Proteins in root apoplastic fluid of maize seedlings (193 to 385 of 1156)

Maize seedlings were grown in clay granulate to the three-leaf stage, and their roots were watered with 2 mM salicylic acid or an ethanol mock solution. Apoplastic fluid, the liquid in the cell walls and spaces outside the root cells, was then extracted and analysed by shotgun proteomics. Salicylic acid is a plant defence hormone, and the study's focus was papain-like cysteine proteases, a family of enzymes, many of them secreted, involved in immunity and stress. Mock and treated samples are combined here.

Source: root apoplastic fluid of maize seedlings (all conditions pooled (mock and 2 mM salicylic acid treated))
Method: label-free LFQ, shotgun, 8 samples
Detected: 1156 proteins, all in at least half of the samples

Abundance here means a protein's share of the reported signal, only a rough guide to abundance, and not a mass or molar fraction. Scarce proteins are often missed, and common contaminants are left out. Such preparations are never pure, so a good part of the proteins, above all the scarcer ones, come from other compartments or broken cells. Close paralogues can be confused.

Aconitate hydratase (A0A1D6J321): 1100 ppm; Cysteine synthase (P80608): 1100 ppm; Patellin-1 (LOC100284590): 1100 ppm; Putative pectinesterase/pectinesterase inhibitor 51 (ZEAMMB73_Zm00001d042624): 1100 ppm; Aldehyde oxidase2 (A0A1D6GFT8): 1100 ppm; Aquaporin PIP2-1 (PIP2-1): 1100 ppm; Monocopper oxidase-like protein SKU5 (LOC100383470): 1100 ppm; HIPL1 protein (ZEAMMB73_Zm00001d019089): 1100 ppm; Beta-glucosidase 11 (C4JAJ7): 1000 ppm; Peptidyl-prolyl cis-trans isomerase (CYP): 1000 ppm; Aquaporin PIP1-5 (PIP1-5): 1000 ppm; Peroxiredoxin-2B (LOC100283392): 1000 ppm; Uncharacterized protein (ZEAMMB73_Zm00001d002325): 1000 ppm; Prolyl endopeptidase (A0A1D6IVD2): 1000 ppm; Dirigent protein (LOC100282340): 1000 ppm; Endonuclease 2 (LOC100282067): 1000 ppm; Putative translation elongation factor family protein (K7VQ65): 1000 ppm; Gamma-glutamyltranspeptidase 3 (ZEAMMB73_Zm00001d008628): 1000 ppm; Nucleoredoxin1 (LOC542360): 990 ppm; Heparanase-like protein 3 (A0A1D6HNK6): 990 ppm; Profilin-5 (PRO5/PRO4): 980 ppm; Ferredoxin-dependent glutamate synthase, chloroplastic (GLSF): 980 ppm.
Large ribosomal subunit protein uL16 (RPL10): 980 ppm; Monodehydroascorbate reductase 5 mitochondrial (A0A1D6J0S0): 980 ppm; Glutathione S-transferase GSTU6 (LOC541850): 980 ppm; Soluble inorganic pyrophosphatase 6 chloroplastic (LOC100272927): 980 ppm; 60S ribosomal protein L5-1 homolog a (A0A1D6N4X2): 970 ppm; MAP3K-like protein kinase (LOC100272437): 970 ppm; GDP-mannose 35-epimerase (LOC100192102): 970 ppm; Dihydroxy-acid dehydratase chloroplastic (B4FWX5): 960 ppm; Small ribosomal subunit protein uS11z (P19950): 950 ppm; Cysteine proteinase inhibitor (cc6): 950 ppm, found in 6 of 8; Peroxidase (LOC100193733): 950 ppm; Serine carboxypeptidase-like 19 (A0A1D6HY96): 930 ppm; Bowman-Birk type wound-induced proteinase inhibitor WIP1 (A0A1D6MMA1): 920 ppm; 12-oxo-phytodienoic acid reductase5 (B4FLS8): 920 ppm; Putative cinnamyl alcohol dehydrogenase 1 (A0A1D6DYM3): 920 ppm, found in 4 of 8; Membrane steroid-binding protein 1 (LOC100280580): 920 ppm; DUF642 domain-containing protein (LOC109943986): 910 ppm; Peroxidase (LOC100281280): 910 ppm; 5-methyltetrahydropteroyltriglutamate--homocysteine methyltransferase (B6UF55): 910 ppm; V-type proton ATPase catalytic subunit A (P49087): 910 ppm; Peptidylprolyl isomerase (LOC100283417): 910 ppm; Nuclear transport factor 2 (B4FC92): 910 ppm.
Phosphoenolpyruvate carboxylase family protein (ZEAMMB73_Zm00001d003974): 900 ppm; Peroxidase (ZEAMMB73_Zm00001d042022): 900 ppm; Peroxidase (B6THU9): 900 ppm; Small ribosomal subunit protein eS8 (RPS8): 890 ppm; Xyloglucan endotransglucosylase/hydrolase (LOC100282604): 880 ppm; Malate dehydrogenase (ZEAMMB73_Zm00001d014030): 880 ppm; Alpha/beta-Hydrolases superfamily protein (B4FPA0): 880 ppm; Dehydroascorbate reductase (B4FT31): 870 ppm; Guanosine nucleotide diphosphate dissociation inhibitor (A0A1D6FQ38): 870 ppm; Carboxypeptidase (LOC100282964): 870 ppm; L-ascorbate peroxidase S chloroplastic/mitochondrial (A0A1D6EAC4): 870 ppm; Peroxidase (C0HEE6): 870 ppm; Bowman-Birk type trypsin inhibitor (A3FMA4): 860 ppm; Acetyl-CoA carboxylase2 (A0A1D6EDS4): 860 ppm, found in 7 of 8; Succinate--CoA ligase (B6TS21): 860 ppm; Ribonuclease 1 (LOC100192110): 860 ppm; Pathogenesis-related protein3 (LOC103652813): 860 ppm; Pectinesterase (ZEAMMB73_Zm00001d042625): 850 ppm; LL-diaminopimelate aminotransferase chloroplastic (C0PB44): 850 ppm; 1,2-dihydroxy-3-keto-5-methylthiopentene dioxygenase (B6SKN3): 850 ppm; Isocitrate dehydrogenase (LOC100274592): 850 ppm; Alpha-L-arabinofuranosidase 1 (A0A1D6K131): 850 ppm.
Allene oxide synthase1 (ZEAMMB73_Zm00001d048021): 850 ppm; Methionine S-methyltransferase (MMT1): 840 ppm; DREPP4 protein (B4FAQ9): 840 ppm; Subtilisin-like protease (LOC100285096): 840 ppm; Brick1 (ZEAMMB73_Zm00001d018535): 830 ppm; Glucose-6-phosphate 1-epimerase (B8A312): 830 ppm; 60S ribosomal protein L2 (B4F9R4): 810 ppm; Luminal-binding protein 2 (BIPE2/BIPE3): 810 ppm; Purple acid phosphatase (LOC100272649): 810 ppm; Lactoylglutathione lyase (A0A1D6EDJ9): 810 ppm; Aminoaldehyde dehydrogenase 1b (AMADH1B): 810 ppm; Dirigent protein (A0A1D6HWS1): 800 ppm; Protein P21 (pco103560(319)): 790 ppm; 60S ribosomal protein L13 (B6T5F2): 790 ppm; Laccase (A0A1D6N825): 790 ppm; Proteasome subunit alpha type (PAD1): 780 ppm; Aminopeptidase (A0A1D6KPN3): 780 ppm; Insect resistance2 (ZEAMMB73_Zm00001d036541): 770 ppm; Purple acid phosphatase (C0HHY2): 770 ppm; Exoglucanase1 (B4F8M8): 770 ppm; NADPH:quinone oxidoreductase (LOC100275408): 760 ppm; Carboxypeptidase (A0A1D6PYQ7): 760 ppm.
Ferredoxin--NADP reductase, chloroplastic (B4G043): 760 ppm; Aquaporin PIP2-4 (PIP2-4): 760 ppm; Acid phosphatase 1 (LOC100191194): 760 ppm; Receptor-like protein kinase RK20-1 (ZEAMMB73_Zm00001d021698): 740 ppm; Proteasome subunit beta type (B4FRJ3): 740 ppm; Vacuolar ATP synthase subunit B isoform 1 (B6UHI4): 740 ppm; Herbicide safener binding protein (SBP1): 730 ppm; Dihydropyrimidine dehydrogenase (NADP(+)) chloroplastic (LOC100274265): 720 ppm; Auxin-responsive family protein (LOC100285927): 720 ppm; Bowman-Birk type wound-induced proteinase inhibitor WIP1 (WIP1): 720 ppm; 26S protease regulatory subunit 7 homolog A (A0A1D6HME8): 720 ppm; 26S protease regulatory subunit 6A homolog A (A0A1D6HNL5): 720 ppm; Actin-7 (B4F989): 710 ppm; Ketol-acid reductoisomerase (LOC100193695): 710 ppm; Acidic endochitinase (ZEAMMB73_Zm00001d018966): 710 ppm; NADP-dependent alkenal double bond reductase P2 (LOC100278320): 700 ppm, found in 6 of 8; Peroxidase (ZEAMMB73_Zm00001d018619): 690 ppm; Enoyl-[acyl-carrier-protein] reductase (B4FFA7): 690 ppm; Invertase cell wall4 (ZEAMMB73_Zm00001d001941): 680 ppm; Proteasome subunit alpha type (B4FDY6): 680 ppm, found in 7 of 8; Aconitate hydratase (A0A1D6PJL0): 680 ppm; Glucose-6-phosphate isomerase, cytosolic (PHI1): 680 ppm.
Phosphoenolpyruvate carboxylase 2 (PEP4): 680 ppm; Glutathione peroxidase (LOC100273297): 670 ppm; 40S ribosomal protein S18 (A0A1D6GFP8): 670 ppm; Malic enzyme (A0A1D6NDJ4): 670 ppm; Alpha-N-acetylglucosaminidase (K7WDF1): 670 ppm; Phytase (PHYT II): 670 ppm; Carboxypeptidase (ZEAMMB73_Zm00001d007073): 670 ppm; Dirigent (ZEAMMB73_Zm00001d016189): 660 ppm; Lipase-like (LOC100501088): 660 ppm; Beta-glucosidase (B6TW65): 660 ppm; Peroxidase (LOC100276245): 660 ppm; 26S proteasome non-ATPase regulatory subunit 2 homolog (K7UFV4): 650 ppm; Soluble epoxide hydrolase (LOC100192768): 650 ppm; Chemocyanin (LOC100283238): 650 ppm; GTP-binding nuclear protein (B4G1P4): 650 ppm; Gamma-glutamyl hydrolase (A0A1D6FTB8): 650 ppm; Phenylalanine ammonia-lyase (LOC109943525): 650 ppm; Pathogenesis-related family protein (C0P4Y2): 650 ppm; 40S ribosomal protein S19 (B4FP25): 650 ppm; NAD(P)-linked oxidoreductase superfamily protein (LOC100191526): 650 ppm; 60S ribosomal protein L7a (B6T769): 640 ppm; Reactive Intermediate Deaminase A chloroplastic (B4FQQ1): 640 ppm.
DIMBOA UDP-glucosyltransferase BX8 (Bx8): 640 ppm; Isoflavone reductase homolog IRL (IRL): 640 ppm; O-Glycosyl hydrolase family 17 protein (ZEAMMB73_Zm00001d013635): 620 ppm; Pathogenesis-related protein 1 (ZEAMMB73_Zm00001d029558): 620 ppm; 60S ribosomal protein L7-2 (B4F8K1): 620 ppm; Brain acid soluble protein 1 (Q5I204): 620 ppm; Glutathione S-transferase GSTU6 (LOC542631): 610 ppm; Aldehyde dehydrogenase3 (A0A1D6NL28): 610 ppm; Dirigent protein (LOC100282529): 610 ppm; Peroxidase (B4FU88): 610 ppm; Superoxide dismutase [Mn] 3.2, mitochondrial (SODA.1/SODA.4/SODA.2): 610 ppm; Peroxidase (LOC100273479): 610 ppm; Large ribosomal subunit protein uL22 (RPL17): 610 ppm; Pectin lyase-like superfamily protein (ZEAMMB73_Zm00001d048696): 600 ppm; 26S proteasome non-ATPase regulatory subunit 6-like protein (A0A1D6HCE3): 600 ppm; Pectin acetylesterase (A0A1D6MMW2): 600 ppm; Pathogenesis related protein5 (LOC542720): 600 ppm, found in 7 of 8; Aminopeptidase P1 (A0A1D6F6A7): 590 ppm; Metal-dependent protein hydrolase (B4FTN5): 590 ppm; Alpha/beta-Hydrolases superfamily protein (B4FTK9): 590 ppm, found in 7 of 8; Elongation factor 1-beta (ZEAMMB73_Zm00001d022513): 590 ppm; Glutathione S-transferase L2 chloroplastic (A0A1D6JYM4): 580 ppm.
Ketol-acid reductoisomerase (ZEAMMB73_Zm00001d009638): 580 ppm; Pyrophosphate--fructose 6-phosphate 1-phosphotransferase subunit beta (B4FQM2): 580 ppm; Blue copper protein (LOC100283202): 580 ppm; NAD(P)-linked oxidoreductase superfamily protein (B4FMP6): 570 ppm; 40S ribosomal protein S9 (LOC100282862): 570 ppm; Cysteine synthase (A0A1D6MPD4): 570 ppm; Peroxidase (LOC100381507): 570 ppm; Phosphoserine aminotransferase (LOC100284817): 570 ppm; Peroxidase (LOC100273989): 570 ppm; Proteasome subunit beta type (B4FRQ7): 560 ppm; 60S ribosomal protein L22-2 (LOC100192778): 550 ppm; Subtilisin-like protease SBT1.4 (LOC100279566): 550 ppm; Beta-hexosaminidase (ZEAMMB73_Zm00001d035598): 550 ppm; PLASMODESMATA CALLOSE-BINDING PROTEIN 5 (A0A1D6IKK3): 550 ppm; Glutathione transferase5 (LOC542734): 540 ppm; Cysteine protease5 (LOC100283433): 540 ppm; Heteroglycan glucosidase 1 (A0A1D6HXT2): 540 ppm; 3-isopropylmalate dehydrogenase (LOC100284589): 540 ppm; Peptidase M1 family protein (A0A1D6KM07): 540 ppm; NAD(P)H dehydrogenase (Quinone) FQR1 (A0A1D6FSS5): 540 ppm; Hydroxyacylglutathione hydrolase cytoplasmic (B4FGF5): 540 ppm; Lipoxygenase (Q9LKL4): 530 ppm.
60S ribosomal protein L18a (B6T1D8): 530 ppm; 40S ribosomal protein S6 (Q9FYS0): 520 ppm; Glutamine synthetase root isozyme 3 (ZEAMMB73_Zm00001d017958): 520 ppm; Small ribosomal subunit protein eS4 (RPS4): 520 ppm; Hydroxyproline-rich glycoprotein family protein (ZEAMMB73_Zm00001d028998): 520 ppm; Fasciclin-like arabinogalactan protein 7 (ZEAMMB73_Zm00001d009567): 510 ppm; D-3-phosphoglycerate dehydrogenase (A0A1D6DW07): 510 ppm; Glutathione reductase cytosolic (ZEAMMB73_Zm00001d018454): 510 ppm; Senescence enhanced2b (B4FAJ3): 510 ppm; Ubiquitin-activating enzyme E1 2 (A0A1D6QG35): 500 ppm; Glutathione reductase chloroplastic (A0A1D6JPH5): 500 ppm; Legumin-like protein (cl2-1): 500 ppm; Phosphatase DCR2 (A0A1D6I9U6): 500 ppm; Aspartyl protease AED3 (LOC100192462): 500 ppm; Cytochrome B5 isoform D (LOC100216924): 490 ppm; Thioredoxin superfamily protein (ZEAMMB73_Zm00001d028775): 490 ppm; Elongation factor gamma1 (A0A1D6LSP2): 480 ppm.